# M0WYN7 (Uncharacterized protein), Hordeum vulgare

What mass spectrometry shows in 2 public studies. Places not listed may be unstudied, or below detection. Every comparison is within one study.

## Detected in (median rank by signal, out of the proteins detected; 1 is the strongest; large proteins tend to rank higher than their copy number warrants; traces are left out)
- shoot  rank 770 of 1800 (1 study)
- root  rank 880 of 1900 (1 study)
- root tip  rank 2400 of 3900 (1 study)